**Vitis vinifera VIT_16s0050g00490 (Tripeptidyl-peptidase 2) [F6H6M8]**

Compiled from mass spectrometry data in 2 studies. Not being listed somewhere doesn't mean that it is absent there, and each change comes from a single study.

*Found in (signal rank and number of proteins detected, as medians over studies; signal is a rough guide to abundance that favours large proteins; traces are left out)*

  leaf (Vitis vinifera with Grapevine red blotch virus) — rank 390 of 3000 (1 study)
  young leaf — rank 380 of 2400 (1 study)
  leaf — rank 420 of 2900 (1 study)
  young leaf (Vitis vinifera with Grapevine red blotch virus) — rank 400 of 2400 (1 study)
  berry skin — rank 620 of 940 (1 study)
  berry skin (Vitis vinifera with Vitis berlandieri with Vitis riparia) — rank 690 of 1000 (1 study)
  leaf petiole (Vitis vinifera with Grapevine red blotch virus) — rank 1400 of 4000 (1 study)
  leaf petiole — rank 1600 of 3900 (1 study)